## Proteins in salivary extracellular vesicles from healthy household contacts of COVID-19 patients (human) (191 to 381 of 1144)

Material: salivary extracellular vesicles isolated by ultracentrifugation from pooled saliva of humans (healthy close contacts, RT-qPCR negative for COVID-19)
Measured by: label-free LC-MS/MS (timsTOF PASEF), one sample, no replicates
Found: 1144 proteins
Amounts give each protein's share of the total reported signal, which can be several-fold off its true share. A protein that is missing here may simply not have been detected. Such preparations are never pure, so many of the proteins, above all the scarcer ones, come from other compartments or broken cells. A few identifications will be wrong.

| gene | accession | abundance (%) |
| --- | --- | --- |
| IGKV3D-20 | A0A0C4DH25 | 0.06 |
| PRDX6 | P30041 | 0.059 |
| GNAS | P63092 | 0.059 |
| ANXA4 | P09525 | 0.059 |
| ZYX | Q15942 | 0.058 |
| S100P | P25815 | 0.058 |
| SERPINB5 | P36952 | 0.058 |
| GNB1 | P62873 | 0.057 |
| PTPRJ | Q12913 | 0.057 |
| IGLV3-9 | A0A075B6K5 | 0.057 |
| C1QC | P02747 | 0.057 |
| HSP90AA1 | P07900 | 0.056 |
| ARPC2 | O15144 | 0.056 |
| ARPC4 | P59998 | 0.055 |
| FCN1 | O00602 | 0.055 |
| VCP | P55072 | 0.055 |
| IGLV1-51 | P01701 | 0.055 |
| ARF3 | P61204 | 0.054 |
| FGR | P09769 | 0.054 |
| IGLV1-47 | P01700 | 0.054 |
| VIM | P08670 | 0.054 |
| MYL12A | P19105 | 0.053 |
| GLIPR2 | Q9H4G4 | 0.053 |
| GPRC5C | Q9NQ84 | 0.053 |
| CST5 | P28325 | 0.052 |
| RAN | P62826 | 0.052 |
| IGHV4-34 | P06331 | 0.052 |
| HBG1 | P69891 | 0.052 |
| EHD1 | Q9H4M9 | 0.052 |
| C4BPA | P04003 | 0.052 |
| PRDX2 | P32119 | 0.051 |
| RHOG | P84095 | 0.051 |
| CNP | P09543 | 0.05 |
| HMGB1 | P09429 | 0.05 |
| NAMPT | P43490 | 0.05 |
| HK3 | P52790 | 0.05 |
| YWHAE | P62258 | 0.05 |
| AHNAK | Q09666 | 0.05 |
| YWHAB | P31946 | 0.05 |
| ALDH3A1 | P30838 | 0.05 |
| HBD | P02042 | 0.049 |
| RAB7A | P51149 | 0.049 |
| TGM1 | P22735 | 0.049 |
| ARHGDIB | P52566 | 0.049 |
| APOA1 | P02647 | 0.049 |
| ICAM3 | P32942 | 0.048 |
| DYNC1H1 | Q14204 | 0.047 |
| ANXA5 | P08758 | 0.047 |
| NCF1 | P14598 | 0.047 |
| GDI2 | P50395 | 0.046 |
| DEFA3 | P59666 | 0.046 |
| VAT1 | Q99536 | 0.046 |
| HSPB1 | P04792 | 0.046 |
| PADI4 | Q9UM07 | 0.045 |
| SLC2A3 | P11169 | 0.045 |
| KRT16 | P08779 | 0.044 |
| CRISP3 | P54108 | 0.044 |
| IGHV3-64D | A0A0J9YX35 | 0.044 |
| COL6A3 | P12111 | 0.044 |
| CST1 | P01037 | 0.044 |
| MGAM | O43451 | 0.043 |
| GNB2 | P62879 | 0.043 |
| MYO1F | O00160 | 0.043 |
| GPRC5B | Q9NZH0 | 0.042 |
| KRT18 | P05783 | 0.042 |
| FERMT3 | Q86UX7 | 0.042 |
| PGM1 | P36871 | 0.041 |
| DYSF | O75923 | 0.041 |
| CAPG | P40121 | 0.041 |
| SNAP23 | O00161 | 0.041 |
| S100A12 | P80511 | 0.041 |
| STXBP2 | Q15833 | 0.041 |
| GNG12 | Q9UBI6 | 0.041 |
| GANAB | Q14697 | 0.041 |
| SERPINB13 | Q9UIV8 | 0.041 |
| VNN2 | O95498 | 0.04 |
| MDH1 | P40925 | 0.04 |
| KRT19 | P08727 | 0.04 |
| THBS1 | P07996 | 0.04 |
| HSPA5 | P11021 | 0.039 |
| IGLV4-69 | A0A075B6H9 | 0.039 |
| CYRIB | Q9NUQ9 | 0.039 |
| UBA1 | P22314 | 0.039 |
| PEBP1 | P30086 | 0.039 |
| IGKV1-5 | P01602 | 0.038 |
| MAPK13 | O15264 | 0.038 |
| MDH2 | P40926 | 0.038 |
| MIF | P14174 | 0.038 |
| CAPN1 | P07384 | 0.037 |
| CD47 | Q08722 | 0.037 |
| PSCA | O43653 | 0.037 |
| STEAP4 | Q687X5 | 0.037 |
| IGKV2-29 | A2NJV5 | 0.037 |
| TMPRSS11E | Q9UL52 | 0.037 |
| DSP | P15924 | 0.036 |
| CFH | P08603 | 0.036 |
| JUP | P14923 | 0.036 |
| S100A4 | P26447 | 0.036 |
| IGLV2-8 | P01709 | 0.036 |
| CLCA4 | Q14CN2 | 0.036 |
| EHD4 | Q9H223 | 0.035 |
| IGHV3-7 | P01780 | 0.033 |
| PLTP | P55058 | 0.033 |
| IGHV1-69 | P01742 | 0.033 |
| H3-7 | Q5TEC6 | 0.033 |
| CD5L | O43866 | 0.033 |
| CYBA | P13498 | 0.032 |
| IGKV4-1 | P06312 | 0.032 |
| SLC6A14 | Q9UN76 | 0.032 |
| SLC44A2 | Q8IWA5 | 0.032 |
| GNAI3 | P08754 | 0.031 |
| VASP | P50552 | 0.031 |
| LMNA | P02545 | 0.031 |
| APCS | P02743 | 0.031 |
| RNASE3 | P12724 | 0.031 |
| DSC2 | Q02487 | 0.031 |
| NOS2 | P35228 | 0.031 |
| FCAR | P24071 | 0.03 |
| IGLL1 | P15814 | 0.03 |
| ARPC3 | O15145 | 0.03 |
| VTN | P04004 | 0.03 |
| IGHV3-74 | A0A0B4J1X5 | 0.03 |
| NEFM | P07197 | 0.03 |
| SLK | Q9H2G2 | 0.03 |
| CST4 | P01036 | 0.029 |
| IL1RN | P18510 | 0.029 |
| NAGK | Q9UJ70 | 0.028 |
| CRABP2 | P29373 | 0.028 |
| RAB27A | P51159 | 0.028 |
| SPTBN1 | Q01082 | 0.028 |
| C5AR1 | P21730 | 0.028 |
| ACLY | P53396 | 0.028 |
| ATP6V1A | P38606 | 0.027 |
| LCN2 | P80188 | 0.027 |
| CA4 | P22748 | 0.027 |
| NCF2 | P19878 | 0.027 |
| CD44 | P16070 | 0.027 |
| TSPAN6 | O43657 | 0.027 |
| CDC37 | Q16543 | 0.027 |
| BST1 | Q10588 | 0.026 |
| PGM2 | Q96G03 | 0.026 |
| MCEMP1 | Q8IX19 | 0.025 |
| COL6A1 | P12109 | 0.025 |
| PRKCD | Q05655 | 0.025 |
| FKBP5 | Q13451 | 0.025 |
| YWHAH | Q04917 | 0.025 |
| CD63 | P08962 | 0.025 |
| CSH2 | P0DML3 | 0.025 |
| CSH1 | P0DML2 | 0.025 |
| ALDH1A1 | P00352 | 0.025 |
| MELTF | P08582 | 0.025 |
| IGLV8-61 | A0A075B6I0 | 0.025 |
| RNH1 | P13489 | 0.024 |
| SBSN | Q6UWP8 | 0.024 |
| CDA | P32320 | 0.024 |
| COL1A1 | P02452 | 0.024 |
| LGALS7 | P47929 | 0.024 |
| SPTAN1 | Q13813 | 0.024 |
| TUFM | P49411 | 0.024 |
| RAB10 | P61026 | 0.023 |
| C1QB | P02746 | 0.023 |
| FLOT2 | Q14254 | 0.023 |
| HSP90AB1 | P08238 | 0.023 |
| COL4A1 | P02462 | 0.023 |
| CIB1 | Q99828 | 0.023 |
| CD14 | P08571 | 0.023 |
| CD81 | P60033 | 0.023 |
| PLSCR1 | O15162 | 0.022 |
| IGKV2D-28 | P01615 | 0.022 |
| QSOX1 | O00391 | 0.022 |
| CST2 | P09228 | 0.022 |
| FCER1G | P30273 | 0.022 |
| RP2 | O75695 | 0.022 |
| DEFA1 | P59665 | 0.022 |
| RTN3 | O95197 | 0.022 |
| PRSS8 | Q16651 | 0.022 |
| HSPG2 | P98160 | 0.021 |
| IGHV4-28 | A0A0C4DH34 | 0.021 |
| TPM3 | P06753 | 0.021 |
| RAB2A | P61019 | 0.021 |
| SH3BGRL3 | Q9H299 | 0.021 |
| GRN | P28799 | 0.021 |
| ITIH2 | P19823 | 0.021 |
| SIRPA | P78324 | 0.021 |
| FLOT1 | O75955 | 0.021 |
| GLUL | P15104 | 0.021 |
| PNP | P00491 | 0.021 |
| VAMP8 | Q9BV40 | 0.021 |
| IGHV3-49 | A0A0A0MS15 | 0.021 |
| YWHAQ | P27348 | 0.021 |
| B2M | P61769 | 0.02 |